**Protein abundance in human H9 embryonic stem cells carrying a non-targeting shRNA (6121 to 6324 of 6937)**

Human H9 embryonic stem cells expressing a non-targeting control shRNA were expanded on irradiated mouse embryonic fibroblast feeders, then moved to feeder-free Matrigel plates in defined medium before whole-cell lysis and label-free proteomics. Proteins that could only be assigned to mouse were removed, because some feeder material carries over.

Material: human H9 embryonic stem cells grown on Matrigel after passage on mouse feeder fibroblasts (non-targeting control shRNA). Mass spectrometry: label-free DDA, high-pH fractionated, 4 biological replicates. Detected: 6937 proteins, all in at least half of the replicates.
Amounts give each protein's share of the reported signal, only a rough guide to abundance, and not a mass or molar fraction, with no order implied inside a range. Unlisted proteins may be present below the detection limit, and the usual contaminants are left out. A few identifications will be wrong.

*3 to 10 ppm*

| Gene name | Protein |
| --- | --- |
| AADAT | Kynurenine/alpha-aminoadipate aminotransferase, mitochondrial |
| Acvr2b | Activin receptor type-2B |
| ADCY2 | Adenylate cyclase type 2 |
| AEBP1 | Adipocyte enhancer-binding protein 1 |
| ALDH1L1 | Cytosolic 10-formyltetrahydrofolate dehydrogenase |
| ALDH5A1 | Succinate-semialdehyde dehydrogenase, mitochondrial |
| ANXA4 | Annexin A4 |
| ARFGEF2 | Brefeldin A-inhibited guanine nucleotide-exchange protein 2 |
| ARHGAP39 | Rho GTPase-activating protein 39 |
| Arpp19 | cAMP-regulated phosphoprotein 19 |
| ASDURF | ASNSD1 upstream open reading frame protein |
| ASXL2 | Putative Polycomb group protein ASXL2 |
| ATP8A1 | Phospholipid-transporting ATPase IA |
| BNC2 | Zinc finger protein basonuclin-2 |
| C2CD2 | C2 domain-containing protein 2 |
| C3orf38 | Uncharacterized protein C3orf38 |
| Cadm4 | Cell adhesion molecule 4 |
| CAST | Calpastatin |
| CCNC | Cyclin-C |
| CD44 | CD44 antigen |
| CDC37L1 | Hsp90 co-chaperone Cdc37-like 1 |
| CDC42BPG | Serine/threonine-protein kinase MRCK gamma |
| CHST6/CHST5 | Carbohydrate sulfotransferase 6 |
| CNTN1 | Contactin-1 |
| COL1A2 | Collagen alpha-2(I) chain |
| COL6A3 | Collagen alpha-3(VI) chain |
| COMMD10 | COMM domain-containing protein 10 |
| COX10 | Protoheme IX farnesyltransferase, mitochondrial |
| COX11 | Cytochrome c oxidase assembly protein COX11, mitochondrial |
| CYB561 | Transmembrane ascorbate-dependent reductase CYB561 |
| DCAF15 | DDB1- and CUL4-associated factor 15 |
| DCUN1D3 | DCN1-like protein 3 |
| DNAJA4 | DnaJ homolog subfamily A member 4 |
| DOHH | Deoxyhypusine hydroxylase |
| DPP9 | Dipeptidyl peptidase 9 |
| DSTN | Destrin |
| DTNA | Dystrobrevin alpha |
| DZIP3 | E3 ubiquitin-protein ligase DZIP3 |
| EEF1A2 | Elongation factor 1-alpha 2 |
| ELMO1 | Engulfment and cell motility protein 1 |
| EMILIN3 | EMILIN-3 |
| FAM111A | Serine protease FAM111A |
| FBLN2 | Fibulin-2 |
| FBN3 | Fibrillin-3 |
| FIRRM | FIGNL1-interacting regulator of recombination and mitosis |
| FLCN | Folliculin |
| FUT11 | GDP-fucose protein O-fucosyltransferase 4 |
| GFOD2 | Glucose-fructose oxidoreductase domain-containing protein 2 |
| GHDC | GH3 domain-containing protein |
| HDAC6 | Protein deacetylase HDAC6 |
| HDAC8 | Histone deacetylase 8 |
| HID1 | Protein HID1 |
| HLA-E | HLA class I histocompatibility antigen, alpha chain E |
| HSD17B8 | (3R)-3-hydroxyacyl-CoA dehydrogenase |
| ICA1 | Islet cell autoantigen 1 |
| Ift56 | Intraflagellar transport protein 56 |
| INO80D | INO80 complex subunit D |
| INTS15 | Integrator complex subunit 15 |
| INTS6L | Integrator complex subunit 6-like |
| Irf6 | Interferon regulatory factor 6 |
| ISLR2 | Immunoglobulin superfamily containing leucine-rich repeat protein 2 |
| KANK2 | KN motif and ankyrin repeat domain-containing protein 2 |
| KBTBD2 | Kelch repeat and BTB domain-containing protein 2 |
| KLF12 | Krueppel-like factor 12 |
| KRTCAP3 | Keratinocyte-associated protein 3 |
| LARP1B | La-related protein 1B |
| LDAF1 | Lipid droplet assembly factor 1 |
| LMBR1 | Limb region 1 protein homolog |
| LRR1 | Leucine-rich repeat protein 1 |
| MAP3K1 | Mitogen-activated protein kinase kinase kinase 1 |
| MBD4 | Methyl-CpG-binding domain protein 4 |
| MCM8 | DNA helicase MCM8 |
| MCUB | Calcium uniporter regulatory subunit MCUb, mitochondrial |
| MICAL3 | [F-actin]-monooxygenase MICAL3 |
| MICB | MHC class I polypeptide-related sequence B |
| MREG | Melanoregulin |
| NDOR1 | NADPH-dependent diflavin oxidoreductase 1 |
| NELL2 | Protein kinase C-binding protein NELL2 |
| NEXN | Nexilin |
| NIPA1 | Magnesium transporter NIPA1 |
| NKIRAS2 | NF-kappa-B inhibitor-interacting Ras-like protein 2 |
| NRDE2 | Nuclear exosome regulator NRDE2 |
| NSUN6 | tRNA (cytosine(72)-C(5))-methyltransferase NSUN6 |
| OSBPL1A | Oxysterol-binding protein-related protein 1 |
| PANK2 | Pantothenate kinase 2, mitochondrial |
| PHF20L1 | PHD finger protein 20-like protein 1 |
| PKD2 | Polycystin-2 |
| PLCD1 | 1-phosphatidylinositol 4,5-bisphosphate phosphodiesterase delta-1 |
| PPP1R11 | E3 ubiquitin-protein ligase PPP1R11 |
| PRKD3 | Serine/threonine-protein kinase D3 |
| PUSL1 | tRNA pseudouridine synthase-like 1 |
| RAB22A | Ras-related protein Rab-22A |
| Rab38 | Ras-related protein Rab-38 |
| RABGAP1L | Rab GTPase-activating protein 1-like |
| RGP1 | RAB6A-GEF complex partner protein 2 |
| RIC8B | Chaperone Ric-8B |
| RNASEH1 | Ribonuclease H1 |
| ROGDI | Protein rogdi homolog |
| RSBN1 | Lysine-specific demethylase 9 |
| SDHAF4 | Succinate dehydrogenase assembly factor 4, mitochondrial |
| SEPHS2 | Selenide, water dikinase 2 |
| SEZ6L2 | Seizure 6-like protein 2 |
| SHCBP1 | SHC SH2 domain-binding protein 1 |
| SLC15A4 | Solute carrier family 15 member 4 |
| SLC17A5 | Sialin |
| SLC67A1 | Solute carrier family 67 member A1 |
| SLF2 | SMC5-SMC6 complex localization factor protein 2 |
| SOAT1 | Sterol O-acyltransferase 1 |
| SOX4 | Transcription factor SOX-4 |
| STIL | SCL-interrupting locus protein |
| STRA6 | Receptor for retinol uptake STRA6 |
| SUSD2 | Sushi domain-containing protein 2 |
| TAB2 | TGF-beta-activated kinase 1 and MAP3K7-binding protein 2 |
| TANC1 | Protein TANC1 |
| TARBP1 | tRNA (guanosine(18)-2'-O)-methyltransferase TARBP1 |
| TFAP2C | Transcription factor AP-2 gamma |
| TIPIN | TIMELESS-interacting protein |
| TM9SF1 | Transmembrane 9 superfamily member 1 |
| TMCC1 | Transmembrane and coiled-coil domains protein 1 |
| Tmeff1 | Tomoregulin-1 |
| Traf7 | E3 ubiquitin-protein ligase TRAF7 |
| TRDMT1 | tRNA (cytosine(38)-C(5))-methyltransferase |
| TSC22D2 | TSC22 domain family protein 2 |
| TSPYL5 | Testis-specific Y-encoded-like protein 5 |
| UBE2J1 | Ubiquitin-conjugating enzyme E2 J1 |
| UBXN8 | UBX domain-containing protein 8 |
| ULK1 | Serine/threonine-protein kinase ULK1 |
| URGCP | Up-regulator of cell proliferation |
| USP13 | Ubiquitin carboxyl-terminal hydrolase 13 |
| USP16 | Ubiquitin carboxyl-terminal hydrolase 16 |
| VAMP4 | Vesicle-associated membrane protein 4 |
| WASHC2C | WASH complex subunit 2C |
| WNT3 | Proto-oncogene Wnt-3 |
| ZBTB44 | Zinc finger and BTB domain-containing protein 44 |
| ZC3H8 | Zinc finger CCCH domain-containing protein 8 |
| ZDHHC18 | Palmitoyltransferase ZDHHC18 |
| ZNF511 | Zinc finger protein 511 |
| ZSWIM8 | Zinc finger SWIM domain-containing protein 8 |
| ZZZ3 | ZZ-type zinc finger-containing protein 3 |

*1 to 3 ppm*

| Gene | Description |
| --- | --- |
| ABHD6 | Monoacylglycerol lipase ABHD6 |
| AEN | Apoptosis-enhancing nuclease |
| AMOTL2 | Angiomotin-like protein 2 |
| ANGPTL2 | Angiopoietin-related protein 2 |
| ARHGAP23 | Rho GTPase-activating protein 23 |
| ARHGAP28 | Rho GTPase-activating protein 28 |
| ARHGEF10L | Rho guanine nucleotide exchange factor 10-like protein |
| ARHGEF7 | Rho guanine nucleotide exchange factor 7 |
| ATG16L1 | Autophagy-related protein 16-1 |
| AUTS2 | Autism susceptibility gene 2 protein |
| BRIP1 | Fanconi anemia group J protein |
| CENPT | Centromere protein T |
| CEP55 | Centrosomal protein of 55 kDa |
| CREM | cAMP-responsive element modulator |
| CXorf38 | Uncharacterized protein CXorf38 |
| DCUN1D5 | DCN1-like protein 5 |
| EAF1 | ELL-associated factor 1 |
| EGFR | Epidermal growth factor receptor |
| EPHX2 | Bifunctional epoxide hydrolase 2 |
| Ggnbp2 | Gametogenetin-binding protein 2 |
| HAUS1 | HAUS augmin-like complex subunit 1 |
| HAUS4 | HAUS augmin-like complex subunit 4 |
| HDAC4 | Histone deacetylase 4 |
| HERPUD1 | Homocysteine-responsive endoplasmic reticulum-resident ubiquitin-like domain member 1 protein |
| INSR | Insulin receptor |
| LRRC14 | Leucine-rich repeat-containing protein 14 |
| Lsm12 | Protein LSM12 |
| MARCHF6 | E3 ubiquitin-protein ligase MARCHF6 |
| MARCHF7 | E3 ubiquitin-protein ligase MARCHF7 |
| MEGF8 | Multiple epidermal growth factor-like domains protein 8 |
| MLST8 | Target of rapamycin complex subunit LST8 |
| MTM1 | Myotubularin |
| MYCBP2 | E3 ubiquitin-protein ligase MYCBP2 |
| N4BP2L2 | NEDD4-binding protein 2-like 2 |
| NFATC1 | Nuclear factor of activated T-cells, cytoplasmic 1 |
| Nova1 | RNA-binding protein Nova-1 |
| NYNRIN | Protein NYNRIN |
| PHACTR2 | Phosphatase and actin regulator 2 |
| PPCDC | Phosphopantothenoylcysteine decarboxylase |
| PRDM5 | PR domain zinc finger protein 5 |
| PRELID3B | PRELI domain containing protein 3B |
| PRKX | cAMP-dependent protein kinase catalytic subunit PRKX |
| PWWP3A | PWWP domain-containing DNA repair factor 3A |
| QNG1 | Queuosine 5'-phosphate N-glycosylase/hydrolase |
| RFTN1 | Raftlin |
| RSPRY1 | RING finger and SPRY domain-containing protein 1 |
| SLC2A4 | Solute carrier family 2, facilitated glucose transporter member 4 |
| SNAP29 | Synaptosomal-associated protein 29 |
| St7/St7l | Suppressor of tumorigenicity 7 protein |
| STARD3NL | STARD3 N-terminal-like protein |
| STK10 | Serine/threonine-protein kinase 10 |
| THEM4 | Acyl-coenzyme A thioesterase THEM4 |
| TLCD1 | TLC domain-containing protein 1 |
| TRAF4 | TNF receptor-associated factor 4 |
| TRIM11 | E3 ubiquitin-protein ligase TRIM11 |
| TSEN15 | tRNA-splicing endonuclease subunit Sen15 |
| USP54 | Ubiquitin carboxyl-terminal hydrolase 54 |
| VSIG10 | V-set and immunoglobulin domain-containing protein 10 |
| VWA1 | von Willebrand factor A domain-containing protein 1 |
| WDR73 | Integrator complex assembly factor WDR73 |
| ZBTB1 | Zinc finger and BTB domain-containing protein 1 |
| ZDHHC5 | Palmitoyltransferase ZDHHC5 |
| ZDHHC6 | Palmitoyltransferase ZDHHC6 |
| ZNF330 | Zinc finger protein 330 |
| ZNF696 | Zinc finger protein 696 |